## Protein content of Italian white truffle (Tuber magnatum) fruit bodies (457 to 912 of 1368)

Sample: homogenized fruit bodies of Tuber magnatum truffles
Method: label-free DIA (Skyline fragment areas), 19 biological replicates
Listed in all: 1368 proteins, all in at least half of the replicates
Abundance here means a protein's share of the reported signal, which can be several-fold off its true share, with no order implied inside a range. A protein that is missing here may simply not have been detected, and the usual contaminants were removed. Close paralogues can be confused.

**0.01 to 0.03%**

| gene | protein name |
| --- | --- |
| ADI1 | Acireductone dioxygenase |
| ADK1 | Adenylate kinase |
| ALA1 | Alanine--tRNA ligase |
| AMPP | Probable Xaa-Pro aminopeptidase P |
| C7212DRAFT_158307 | NAD(P)-binding protein |
| C7212DRAFT_159822 | mRNA stability protein |
| C7212DRAFT_160122 | assimilatory sulfite reductase (NADPH) |
| C7212DRAFT_167557 | Uncharacterized protein |
| C7212DRAFT_171062 | Pkinase-domain-containing protein |
| C7212DRAFT_178461 | Coronin |
| C7212DRAFT_178860 | Transcription factor hoxa13 |
| C7212DRAFT_180040 | Peptide hydrolase |
| C7212DRAFT_183337 | Probable Xaa-Pro aminopeptidase P |
| C7212DRAFT_187984 | Multifunctional fusion protein |
| C7212DRAFT_189106 | Amino acid permease |
| C7212DRAFT_196785 | N-terminal nucleophile aminohydrolase |
| C7212DRAFT_199926 | Uncharacterized protein |
| C7212DRAFT_205584 | HMA domain-containing protein |
| C7212DRAFT_209253 | Methylenetetrahydrofolate reduct |
| C7212DRAFT_213861 | 40S ribosomal protein S6 |
| C7212DRAFT_215820 | 1,3-beta-glucanosyltransferase |
| C7212DRAFT_229080 | ATP-dependent RNA helicase DED1 |
| C7212DRAFT_232027 | Mitochondrial carrier |
| C7212DRAFT_272627 | Pentafunctional AROM polypeptide |
| C7212DRAFT_274374 | Ubiquitin carboxyl-terminal hydrolase |
| C7212DRAFT_274938 | NHL repeat-containing protein |
| C7212DRAFT_275142 | AhpC-TSA-domain-containing protein |
| C7212DRAFT_280472 | Carbohydrate Esterase Family 4 protein |
| C7212DRAFT_281059 | Ppx-GppA-domain-containing protein |
| C7212DRAFT_281578 | Succinate--CoA ligase [ADP-forming] subunit alpha, mitochondrial |
| C7212DRAFT_283782 | Cytochrome c oxidase subunit |
| C7212DRAFT_284889 | Proteasome subunit alpha type |
| C7212DRAFT_285172 | Phosphoglucomutase |
| C7212DRAFT_285920 | Cysteine synthase 1 |
| C7212DRAFT_286104 | Peptide-methionine (R)-S-oxide reductase |
| C7212DRAFT_287949 | Carboxypeptidase |
| C7212DRAFT_288257 | Cytochrome c oxidase subunit 4, mitochondrial |
| C7212DRAFT_288411 | Translocase of outer membrane 40 kDa subunit |
| C7212DRAFT_288696 | Sulfate permease |
| C7212DRAFT_291554 | uracil phosphoribosyltransferase |
| C7212DRAFT_292074 | SEP-domain-containing protein |
| C7212DRAFT_295024 | 26S proteasome regulatory subunit RPN1 |
| C7212DRAFT_296588 | Tubulin-specific chaperone A |
| C7212DRAFT_296696 | Piwi-domain-containing protein |
| C7212DRAFT_299570 | alcohol dehydrogenase |
| C7212DRAFT_300039 | GroES-like protein |
| C7212DRAFT_301112 | 6-phosphogluconolactonase |
| C7212DRAFT_301266 | AMP-dependent synthetase/ligase domain-containing protein |
| C7212DRAFT_304320 | ATP synthase subunit alpha |
| C7212DRAFT_304733 | calcium/calmodulin-dependent protein kinase |
| C7212DRAFT_305008 | fumarate reductase (NADH) |
| C7212DRAFT_305318 | Ribosomal protein L24 |
| C7212DRAFT_306398 | DNA sliding clamp PCNA |
| C7212DRAFT_306829 | Phosphoenolpyruvate carboxykinase (ATP) |
| C7212DRAFT_308349 | Heat shock protein 70 |
| C7212DRAFT_308953 | Delta-aminolevulinic acid dehydratase |
| C7212DRAFT_309489 | Uncharacterized protein |
| C7212DRAFT_312681 | AAA+ ATPase domain-containing protein |
| C7212DRAFT_313386 | Creatinase/aminopeptidase |
| C7212DRAFT_314029 | FAD/NAD(P)-binding domain-containing protein |
| C7212DRAFT_314031 | glucan 1,3-beta-glucosidase |
| C7212DRAFT_314647 | Large ribosomal subunit protein uL15 |
| C7212DRAFT_316678 | Putative 60S ribosomal protein L2 |
| C7212DRAFT_319086 | homocitrate synthase |
| C7212DRAFT_319760 | N-terminal nucleophile aminohydrolase |
| C7212DRAFT_319777 | Ribosomal protein |
| C7212DRAFT_320953 | 60S ribosomal protein L7 |
| C7212DRAFT_321866 | Ribosomal protein L38e |
| C7212DRAFT_324211 | 2,3-bisphosphoglycerate-independent phosphoglycerate mutase |
| C7212DRAFT_324298 | Proteasome subunit beta |
| C7212DRAFT_325901 | Pyruvate kinase |
| C7212DRAFT_329003 | Glucose-6-phosphate isomerase |
| C7212DRAFT_330129 | 5'-deoxynucleotidase |
| C7212DRAFT_331974 | 40S ribosomal protein S7 |
| C7212DRAFT_332265 | ATP phosphoribosyltransferase |
| C7212DRAFT_332699 | Glycoside hydrolase/deacetylase |
| C7212DRAFT_335866 | Ribosomal protein L6 |
| C7212DRAFT_337107 | Histone chaperone domain-containing protein |
| C7212DRAFT_337348 | Carboxypeptidase |
| C7212DRAFT_341038 | NACHT domain-containing protein |
| C7212DRAFT_345061 | Uncharacterized protein |
| C7212DRAFT_346532 | Heat shock protein 70 |
| C7212DRAFT_346579 | Ribosomal protein L18/L5 |
| C7212DRAFT_348258 | Phosphoribosylglycinamide formyltransferase |
| C7212DRAFT_348590 | RNI-like protein |
| C7212DRAFT_349687 | Inorganic pyrophosphatase |
| C7212DRAFT_353573 | Acetyltransferase component of pyruvate dehydrogenase complex |
| C7212DRAFT_354608 | Glutathione S-transferase omega-like 2 |
| C7212DRAFT_354673 | Acyl-CoA dehydrogenase NM domain-like protein |
| C7212DRAFT_354841 | ATP synthase subunit d, mitochondrial |
| C7212DRAFT_355347 | Actin binding protein |
| C7212DRAFT_355536 | Flavin-containing monooxygenase 1 |
| C7212DRAFT_356266 | gamma-glutamylcyclotransferase |
| C7212DRAFT_356459 | Galactose mutarotase-like protein |
| C7212DRAFT_357375 | protein disulfide-isomerase |
| C7212DRAFT_358629 | Catalase |
| C7212DRAFT_358812 | Nicotinamide N-methyltransferase |
| C7212DRAFT_358819 | Enolase C-terminal domain-like protein |
| C7212DRAFT_359203 | NAD(P)-binding protein |
| C7212DRAFT_359369 | Bicupin, oxalate decarboxylase/oxidase |
| C7212DRAFT_359382 | Uncharacterized protein |
| C7212DRAFT_360108 | Endoplasmic reticulum chaperone BiP |
| C7212DRAFT_360239 | MICOS complex subunit MIC60 |
| C7212DRAFT_361520 | Uncharacterized protein |
| C7212DRAFT_361832 | DNase I-like protein |
| C7212DRAFT_361942 | Glycine zipper 2TM domain-containing protein |
| C7212DRAFT_362269 | Serine/threonine-protein phosphatase |
| C7212DRAFT_362541 | Ubiquitin-activating enzyme E1 1 |
| C7212DRAFT_365847 | AAA+ ATPase domain-containing protein |
| C7212DRAFT_366095 | GroES-like protein |
| C7212DRAFT_367233 | ABM domain-containing protein |
| GSTUAT00000067001 | 26S proteasome regulatory subunit RPN1 |
| GSTUAT00000140001 | proteasome endopeptidase complex |
| GSTUAT00000290001 | Peptide hydrolase |
| GSTUAT00000301001 | KOW domain-containing protein |
| GSTUAT00000318001 | CAP20-like protein |
| GSTUAT00000425001 | Importin subunit alpha |
| GSTUAT00000490001 | Aspartate--tRNA ligase, cytoplasmic |
| GSTUAT00000561001 | Carboxypeptidase |
| GSTUAT00000606001 | AMP-activated protein kinase glycogen-binding domain-containing protein |
| GSTUAT00000619001 | cAMP-dependent protein kinase regulatory subunit |
| GSTUAT00000644001 | SPX domain-containing protein |
| GSTUAT00000656001 | FCP1 homology domain-containing protein |
| GSTUAT00000708001 | D-xylulose reductase |
| GSTUAT00000724001 | CN hydrolase domain-containing protein |
| GSTUAT00000771001 | RRM domain-containing protein |
| GSTUAT00000855001 | Malic enzyme |
| GSTUAT00000920001 | Leukotriene A(4) hydrolase |
| GSTUAT00001001001 | Peptidyl-prolyl cis-trans isomerase |
| GSTUAT00001027001 | GMP synthase [glutamine-hydrolyzing] |
| GSTUAT00001032001 | 2-oxoglutarate reductase |
| GSTUAT00001036001 | methionine--tRNA ligase |
| GSTUAT00001058001 | Uncharacterized protein |
| GSTUAT00001103001 | Fructose-bisphosphate aldolase |
| GSTUAT00001148001 | GTP-binding protein rhoA |
| GSTUAT00001166001 | Glycosyl transferase family 3 domain-containing protein |
| GSTUAT00001228001 | Receptor L-domain domain-containing protein |
| GSTUAT00001329001 | Tricalbin |
| GSTUAT00001331001 | STI1 domain-containing protein |
| GSTUAT00001407001 | Branched-chain-amino-acid aminotransferase |
| GSTUAT00001441001 | TATA-binding protein interacting (TIP20) domain-containing protein |
| GSTUAT00001481001 | PPM-type phosphatase domain-containing protein |
| GSTUAT00001543001 | Zn(2)-C6 fungal-type domain-containing protein |
| GSTUAT00001567001 | Ras-like protein |
| GSTUAT00001575001 | FAD/NAD(P)-binding domain-containing protein |
| GSTUAT00001605001 | Importin N-terminal domain-containing protein |
| GSTUAT00001620001 | Cytochrome b-c1 complex subunit Rieske, mitochondrial |
| GSTUAT00001621001 | Serine/threonine-protein phosphatase |
| GSTUAT00001778001 | Clathrin heavy chain |
| GSTUAT00001849001 | Uncharacterized protein |
| GSTUAT00001867001 | Guanine nucleotide-binding protein subunit alpha |
| GSTUAT00001990001 | Eukaryotic translation initiation factor 3 subunit M |
| GSTUAT00001991001 | Uncharacterized protein |
| GSTUAT00002006001 | BHLH domain-containing protein |
| GSTUAT00002046001 | Dienelactone hydrolase domain-containing protein |
| GSTUAT00002150001 | UBX domain-containing protein |
| GSTUAT00002154001 | Rho-GAP domain-containing protein |
| GSTUAT00002227001 | Eukaryotic translation initiation factor 2 subunit gamma |
| GSTUAT00002232001 | 40S ribosomal protein S22 |
| GSTUAT00002358001 | Cytochrome c oxidase subunit 4, mitochondrial |
| GSTUAT00002382001 | T-complex protein 1 subunit delta |
| GSTUAT00002535001 | CCT-theta |
| GSTUAT00002539001 | acetyl-CoA C-acyltransferase |
| GSTUAT00002578001 | Folic acid synthesis protein FOL1 |
| GSTUAT00002672001 | Isocitrate dehydrogenase [NAD] subunit 1, mitochondrial |
| GSTUAT00002687001 | Peptidyl-prolyl cis-trans isomerase |
| GSTUAT00002691001 | Methyltransferase type 11 domain-containing protein |
| GSTUAT00002693001 | Uncharacterized protein |
| GSTUAT00002761001 | 26S proteasome regulatory subunit 6B homolog |
| GSTUAT00002796001 | Exportin-1 C-terminal domain-containing protein |
| GSTUAT00002838001 | Small ribosomal subunit protein uS15 N-terminal domain-containing protein |
| GSTUAT00002920001 | Uncharacterized protein |
| GSTUAT00002931001 | Adenylosuccinate lyase |
| GSTUAT00002952001 | Proteasome subunit alpha type |
| GSTUAT00003038001 | Glucose-methanol-choline oxidoreductase N-terminal domain-containing protein |
| GSTUAT00003082001 | 40S ribosomal protein S12 |
| GSTUAT00003103001 | Hyaluronan/mRNA-binding protein domain-containing protein |
| GSTUAT00003107001 | phenylalanine--tRNA ligase |
| GSTUAT00003229001 | K Homology domain-containing protein |
| GSTUAT00003246001 | Phosphotransferase |
| GSTUAT00003268001 | Uncharacterized protein |
| GSTUAT00003328001 | Amine oxidase domain-containing protein |
| GSTUAT00003406001 | Rhodanese domain-containing protein |
| GSTUAT00003433001 | Amine oxidase |
| GSTUAT00003435001 | carbonic anhydrase |
| GSTUAT00003449001 | ABM domain-containing protein |
| GSTUAT00003451001 | D-isomer specific 2-hydroxyacid dehydrogenase NAD-binding domain-containing protein |
| GSTUAT00003557001 | Cystathionine beta-synthase |
| GSTUAT00003579001 | CRAL-TRIO domain-containing protein |
| GSTUAT00003671001 | Serine/threonine-protein phosphatase |
| GSTUAT00003672001 | 4-aminobutyrate aminotransferase |
| GSTUAT00003931001 | Structural maintenance of chromosomes protein |
| GSTUAT00003937001 | Proteasome alpha-type subunits domain-containing protein |
| GSTUAT00004038001 | SHSP domain-containing protein |
| GSTUAT00004102001 | Superoxide dismutase |
| GSTUAT00004109001 | 2-oxoglutarate dehydrogenase, mitochondrial |
| GSTUAT00004119001 | MICOS complex subunit MIC60 |
| GSTUAT00004180001 | Importin N-terminal domain-containing protein |
| GSTUAT00004229001 | 3-deoxy-7-phosphoheptulonate synthase |
| GSTUAT00004255001 | Ubiquitin-like modifier-activating enzyme ATG7 |
| GSTUAT00004261001 | Ubiquitin carboxyl-terminal hydrolase |
| GSTUAT00004322001 | Mitochondrial outer membrane protein porin |
| GSTUAT00004327001 | AAA+ ATPase domain-containing protein |
| GSTUAT00004348001 | Mannose-1-phosphate guanyltransferase |
| GSTUAT00004377001 | NADH-ubiquinone oxidoreductase 78 kDa subunit, mitochondrial |
| GSTUAT00004379001 | Cytochrome c oxidase polypeptide V |
| GSTUAT00004380001 | Glyceraldehyde-3-phosphate dehydrogenase |
| GSTUAT00004446001 | Fatty acid synthase subunit beta |
| GSTUAT00004584001 | Cytochrome b-c1 complex subunit 2, mitochondrial |
| GSTUAT00004610001 | GTP-binding protein ypt1 |
| GSTUAT00004624001 | Uncharacterized protein |
| GSTUAT00004660001 | Histone H1 |
| GSTUAT00004684001 | 4-hydroxyphenylpyruvate dioxygenase |
| GSTUAT00004694001 | Protein kinase domain-containing protein |
| GSTUAT00004716001 | Ribosomal eL28/Mak16 domain-containing protein |
| GSTUAT00004913001 | Chitin synthase |
| GSTUAT00005016001 | RNA helicase |
| GSTUAT00005110001 | PWI domain-containing protein |
| GSTUAT00005216001 | Mitochondrial import inner membrane translocase subunit |
| GSTUAT00005237001 | Carboxypeptidase |
| GSTUAT00005266001 | 26S proteasome regulatory subunit 4 homolog |
| GSTUAT00005268001 | Phenylalanine--tRNA ligase alpha subunit |
| GSTUAT00005281001 | NAD-dependent epimerase/dehydratase domain-containing protein |
| GSTUAT00005314001 | Septin-type G domain-containing protein |
| GSTUAT00005348001 | DHHA2 domain-containing protein |
| GSTUAT00005370001 | Mannose-1-phosphate guanyltransferase |
| GSTUAT00005404001 | FAS1 domain-containing protein |
| GSTUAT00005426001 | Isocitrate dehydrogenase [NADP] |
| GSTUAT00005427001 | C-1-tetrahydrofolate synthase, cytoplasmic |
| GSTUAT00005524001 | Redoxin domain-containing protein |
| GSTUAT00005552001 | Uncharacterized protein |
| GSTUAT00005693001 | Uncharacterized protein |
| GSTUAT00005720001 | Proteasome subunit alpha type |
| GSTUAT00005728001 | glutamine--tRNA ligase |
| GSTUAT00005731001 | J domain-containing protein |
| GSTUAT00005766001 | Carbamoyl phosphate synthase arginine-specific large chain, mitochondrial |
| GSTUAT00005804001 | Survival factor 1 |
| GSTUAT00005853001 | UV excision repair protein RAD23 |
| GSTUAT00005881001 | Probable guanine deaminase |
| GSTUAT00005897001 | NodB homology domain-containing protein |
| GSTUAT00005902001 | Uncharacterized protein |
| GSTUAT00005925001 | CID domain-containing protein |
| GSTUAT00005928001 | Carrier domain-containing protein |
| GSTUAT00005942001 | MPN domain-containing protein |
| GSTUAT00005995001 | Alkaline phosphatase |
| GSTUAT00006089001 | Small ribosomal subunit protein uS17 N-terminal domain-containing protein |
| GSTUAT00006159001 | Dihydroxyacetone kinase |
| GSTUAT00006214001 | Importin N-terminal domain-containing protein |
| GSTUAT00006239001 | RuvB-like helicase |
| GSTUAT00006244001 | Pyruvate dehydrogenase E1 component subunit beta |
| GSTUAT00006247001 | Protein SDS23 |
| GSTUAT00006251001 | Uncharacterized protein |
| GSTUAT00006294001 | peptidylprolyl isomerase |
| GSTUAT00006300001 | 60S ribosomal protein L8 |
| GSTUAT00006344001 | Protein-serine/threonine kinase |
| GSTUAT00006371001 | Calcipressin |
| GSTUAT00006384001 | Rab GDP dissociation inhibitor |
| GSTUAT00006396001 | 3-isopropylmalate dehydratase |
| GSTUAT00006403001 | 5'-deoxynucleotidase |
| GSTUAT00006484001 | Malate synthase |
| GSTUAT00006604001 | Thiolase N-terminal domain-containing protein |
| GSTUAT00006698001 | FAD-binding PCMH-type domain-containing protein |
| GSTUAT00006869001 | RNA helicase |
| GSTUAT00006902001 | CRAL-TRIO domain-containing protein |
| GSTUAT00007024001 | DUF4139 domain-containing protein |
| GSTUAT00007040001 | Gamma-glutamyltransferase |
| GSTUAT00007061001 | glycine--tRNA ligase |
| GSTUAT00007158001 | Nuclear movement protein nudC |
| GSTUAT00007195001 | Peptide hydrolase |
| GSTUAT00007200001 | Meiotic expression up-regulated protein 6 PH domain-containing protein |
| GSTUAT00007266001 | Translocase of outer membrane 40 kDa subunit |
| GSTUAT00007377001 | Histidine--tRNA ligase, mitochondrial |
| GSTUAT00007462001 | DNA replication licensing factor MCM5 |
| GSTUAT00007465001 | Cytochrome c oxidase subunit 6, mitochondrial |
| GSTUAT00007492001 | 3-isopropylmalate dehydrogenase |
| GSTUAT00007510001 | PUL domain-containing protein |
| GSTUAT00007538001 | Probable endonuclease LCL3 |
| GSTUAT00007550001 | Cytochrome b5 heme-binding domain-containing protein |
| GSTUAT00007600001 | PH domain-containing protein |
| GSTUAT00007657001 | Thioredoxin domain-containing protein |
| GSTUAT00007662001 | Lysophospholipase |
| GSTUAT00007681001 | UDP-N-acetylglucosamine diphosphorylase |
| GSTUAT00007801001 | Dihydrolipoyl dehydrogenase |
| GSTUAT00007835001 | Glucose-6-phosphate isomerase |
| GSTUAT00007893001 | Uncharacterized protein |
| GSTUAT00007913001 | Prohibitin |
| GSTUAT00007921001 | ATP synthase subunit g, mitochondrial |
| GSTUAT00008024001 | P-loop containing nucleoside triphosphate hydrolase protein |
| GSTUAT00008063001 | Serine/threonine-protein phosphatase |
| GSTUAT00008115001 | Glycine cleavage system P protein |
| GSTUAT00008176001 | HECT-type E3 ubiquitin transferase |
| GSTUAT00008179001 | 40S ribosomal protein S16 |
| GSTUAT00008237001 | Proteasome subunit beta |
| GSTUAT00008257001 | RRM domain-containing protein |
| GSTUAT00008313001 | Peptidase M16 N-terminal domain-containing protein |
| GSTUAT00008381001 | Chitin-binding type-4 domain-containing protein |
| GSTUAT00008441001 | RRM domain-containing protein |
| GSTUAT00008526001 | RRM domain-containing protein |
| GSTUAT00008565001 | PABS domain-containing protein |
| GSTUAT00008600001 | acetyl-CoA C-acetyltransferase |
| GSTUAT00008654001 | dihydrolipoyllysine-residue (2-methylpropanoyl)transferase |
| GSTUAT00008771001 | Vacuolar transporter chaperone complex subunit 4 |
| GSTUAT00008823001 | Ribosomal protein L15 |
| GSTUAT00008830001 | 116 kDa U5 small nuclear ribonucleoprotein component |
| GSTUAT00008892001 | RRM domain-containing protein |
| GSTUAT00008931001 | Aminomethyltransferase |
| GSTUAT00009051001 | Uncharacterized protein |
| GSTUAT00009081001 | Uncharacterized protein |
| GSTUAT00009094001 | acetyl-CoA C-acetyltransferase |
| GSTUAT00009097001 | Protein phosphatase PP2A regulatory subunit B |
| GSTUAT00009144001 | Calnexin |
| GSTUAT00009189001 | Uncharacterized protein |
| GSTUM_00000027001 | (Perigord truffle) hypothetical protein |
| GSTUM_00000081001 | (Perigord truffle) hypothetical protein |
| GSTUM_00000195001 | UTP--glucose-1-phosphate uridylyltransferase |
| GSTUM_00000199001 | (Perigord truffle) hypothetical protein |
| GSTUM_00000227001 | Peptide hydrolase |
| GSTUM_00000346001 | Adenylosuccinate lyase |
| GSTUM_00000424001 | Glucose-6-phosphate 1-epimerase |
| GSTUM_00000459001 | Proteasome subunit beta |
| GSTUM_00000508001 | Sorting nexin-3 |
| GSTUM_00000661001 | 2-oxoglutarate dehydrogenase, mitochondrial |
| GSTUM_00000686001 | (Perigord truffle) hypothetical protein |
| GSTUM_00001013001 | Glutamine synthetase |
| GSTUM_00001154001 | Cytochrome c |
| GSTUM_00001164001 | Peptide hydrolase |
| GSTUM_00001433001 | Phosphoglucomutase |
| GSTUM_00001748001 | (Perigord truffle) hypothetical protein |
| GSTUM_00001775001 | (Perigord truffle) hypothetical protein |
| GSTUM_00001781001 | (Perigord truffle) hypothetical protein |
| GSTUM_00002002001 | (Perigord truffle) hypothetical protein |
| GSTUM_00002166001 | ATP synthase subunit delta, mitochondrial |
| GSTUM_00002177001 | (Perigord truffle) hypothetical protein |
| GSTUM_00002247001 | (Perigord truffle) hypothetical protein |
| GSTUM_00002338001 | acetate--CoA ligase |
| GSTUM_00002352001 | (Perigord truffle) hypothetical protein |
| GSTUM_00002465001 | Aminopeptidase |
| GSTUM_00002474001 | ATP synthase subunit beta |
| GSTUM_00002514001 | (Perigord truffle) hypothetical protein |
| GSTUM_00002517001 | (Perigord truffle) hypothetical protein |
| GSTUM_00002532001 | (Perigord truffle) hypothetical protein |
| GSTUM_00002790001 | (Perigord truffle) hypothetical protein |
| GSTUM_00002851001 | (Perigord truffle) hypothetical protein |
| GSTUM_00002926001 | (Perigord truffle) hypothetical protein |
| GSTUM_00002935001 | (Perigord truffle) hypothetical protein |
| GSTUM_00003052001 | glycine--tRNA ligase |
| GSTUM_00003252001 | Phosphoglycerate kinase |
| GSTUM_00003257001 | (Perigord truffle) hypothetical protein |
| GSTUM_00003467001 | Argininosuccinate synthase |
| GSTUM_00003549001 | (Perigord truffle) hypothetical protein |
| GSTUM_00003830001 | Cysteine synthase 1 |
| GSTUM_00003867001 | (Perigord truffle) hypothetical protein |
| GSTUM_00003896001 | (Perigord truffle) hypothetical protein |
| GSTUM_00003950001 | Glutathione reductase |
| GSTUM_00004053001 | (Perigord truffle) hypothetical protein |
| GSTUM_00004058001 | (Perigord truffle) hypothetical protein |
| GSTUM_00004119001 | Glycogen debranching enzyme |
| GSTUM_00004291001 | ATP synthase subunit d, mitochondrial |
| GSTUM_00004295001 | (Perigord truffle) hypothetical protein |
| GSTUM_00004304001 | Carboxypeptidase |
| GSTUM_00004341001 | (Perigord truffle) hypothetical protein |
| GSTUM_00004387001 | Probable quinone oxidoreductase |
| GSTUM_00004644001 | (Perigord truffle) hypothetical protein |
| GSTUM_00004770001 | Pentafunctional AROM polypeptide |
| GSTUM_00005050001 | (Perigord truffle) hypothetical protein |
| GSTUM_00005228001 | (Perigord truffle) hypothetical protein |
| GSTUM_00005323001 | 5-methyltetrahydropteroyltriglutamate--homocysteine S-methyltransferase |
| GSTUM_00005364001 | (Perigord truffle) hypothetical protein |
| GSTUM_00005405001 | inositol-3-phosphate synthase |
| GSTUM_00005408001 | (Perigord truffle) hypothetical protein |
| GSTUM_00005424001 | (Perigord truffle) hypothetical protein |
| GSTUM_00005522001 | (Perigord truffle) hypothetical protein |
| GSTUM_00005537001 | (Perigord truffle) hypothetical protein |
| GSTUM_00005701001 | glycogenin glucosyltransferase |
| GSTUM_00005850001 | Alpha-1,4 glucan phosphorylase |
| GSTUM_00006378001 | 3-isopropylmalate dehydrogenase |
| GSTUM_00006429001 | (Perigord truffle) hypothetical protein |
| GSTUM_00006536001 | Alpha-mannosidase |
| GSTUM_00006856001 | Phosphotransferase |
| GSTUM_00006989001 | Phosphoenolpyruvate carboxykinase (ATP) |
| GSTUM_00007084001 | beta-glucosidase |
| GSTUM_00007211001 | (Perigord truffle) hypothetical protein |
| GSTUM_00007281001 | (Perigord truffle) hypothetical protein |
| GSTUM_00007439001 | Dihydrolipoyl dehydrogenase |
| GSTUM_00007516001 | (Perigord truffle) hypothetical protein |
| GSTUM_00007541001 | (Perigord truffle) hypothetical protein |
| GSTUM_00007651001 | (Perigord truffle) hypothetical protein |
| GSTUM_00007713001 | (Perigord truffle) hypothetical protein |
| GSTUM_00008020001 | 2,3-bisphosphoglycerate-independent phosphoglycerate mutase |
| GSTUM_00008182001 | T-complex protein 1 subunit zeta |
| GSTUM_00008269001 | 60S ribosomal protein L27 |
| GSTUM_00008393001 | (Perigord truffle) hypothetical protein |
| GSTUM_00008462001 | (Perigord truffle) hypothetical protein |
| GSTUM_00008562001 | tyrosinase |
| GSTUM_00008601001 | methionine--tRNA ligase |
| GSTUM_00008606001 | 2-oxoglutarate reductase |
| GSTUM_00008657001 | Peptidyl-prolyl cis-trans isomerase |
| GSTUM_00008696001 | Glucose-6-phosphate 1-dehydrogenase |
| GSTUM_00008874001 | S-adenosylmethionine synthase |
| GSTUM_00008920001 | (Perigord truffle) hypothetical protein |
| GSTUM_00009010001 | (Perigord truffle) hypothetical protein |
| GSTUM_00009564001 | CCT-beta |
| GSTUM_00009589001 | (Perigord truffle) hypothetical protein |
| GSTUM_00009790001 | proline--tRNA ligase |
| GSTUM_00009859001 | Ornithine aminotransferase |
| GSTUM_00009912001 | Aminopeptidase |
| GSTUM_00009915001 | 40S ribosomal protein S8 |
| GSTUM_00010090001 | (Perigord truffle) hypothetical protein |
| GSTUM_00010155001 | (Perigord truffle) hypothetical protein |
| GSTUM_00010158001 | (Perigord truffle) hypothetical protein |
| GSTUM_00010251001 | Coronin |
| GSTUM_00010275001 | Calmodulin |
| GSTUM_00010313001 | Catalase |
| GSTUM_00010437001 | (Perigord truffle) hypothetical protein |
| GSTUM_00010444001 | 40S ribosomal protein S3 |
| GSTUM_00010963001 | (Perigord truffle) hypothetical protein |
| GSTUM_00011097001 | (Perigord truffle) hypothetical protein |
| GSTUM_00011480001 | (Perigord truffle) hypothetical protein |
| GSTUM_00011542001 | Mannitol-1-phosphate 5-dehydrogenase |
| GSTUM_00011577001 | acetyl-CoA C-acyltransferase |
| GSTUM_00012080001 | (Perigord truffle) hypothetical protein |
| GSTUM_00012114001 | (Perigord truffle) hypothetical protein |
| HCR1 | Eukaryotic translation initiation factor 3 subunit J |
| MCM7 | DNA replication licensing factor MCM7 |
| RPS1 | Small ribosomal subunit protein eS1 |
| TIF32 | Eukaryotic translation initiation factor 3 subunit A |
| TIF34 | Eukaryotic translation initiation factor 3 subunit I |

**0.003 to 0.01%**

| gene | name |
| --- | --- |
| C7212DRAFT_282442 | NADH-ubiquinone oxidoreductase 78 kDa subunit, mitochondrial |
| C7212DRAFT_314147 | Uncharacterized protein |
| C7212DRAFT_321403 | E2 ubiquitin-conjugating enzyme |
| C7212DRAFT_325645 | proline--tRNA ligase |
| C7212DRAFT_358589 | alpha-glucosidase |
| GSTUAT00001125001 | RRM domain-containing protein |
| GSTUAT00001267001 | DUF8035 domain-containing protein |
| GSTUAT00002735001 | CobW/HypB/UreG nucleotide-binding domain-containing protein |
| GSTUAT00002959001 | Enoyl reductase (ER) domain-containing protein |
| GSTUAT00005121001 | threonine synthase |
| GSTUAT00005251001 | Coatomer subunit beta' |
| GSTUAT00005736001 | Uroporphyrinogen decarboxylase |
| GSTUAT00005935001 | ATP-dependent 6-phosphofructokinase |
| GSTUAT00005949001 | Acetolactate synthase |
| GSTUAT00006837001 | Coatomer subunit beta |
| GSTUAT00008080001 | Uncharacterized protein |
| GSTUAT00008677001 | PCI domain-containing protein |
| GSTUM_00000988001 | Saccharopine dehydrogenase [NADP(+), L-glutamate-forming] |
| GSTUM_00002324001 | (Perigord truffle) hypothetical protein |
| GSTUM_00004922001 | (Perigord truffle) hypothetical protein |
| GSTUM_00005527001 | Ubiquitin carboxyl-terminal hydrolase |
| GSTUM_00005989001 | (Perigord truffle) hypothetical protein |
| GSTUM_00007342001 | (Perigord truffle) hypothetical protein |
| GSTUM_00007537001 | Pyruvate dehydrogenase E1 component subunit beta |
| GSTUM_00007611001 | GCS light chain |
| GSTUM_00008742001 | methylmalonate-semialdehyde dehydrogenase (CoA acylating) |
| GSTUM_00010048001 | (Perigord truffle) hypothetical protein |
| GSTUM_00011207001 | (Perigord truffle) hypothetical protein |
| NIP1 | Eukaryotic translation initiation factor 3 subunit C |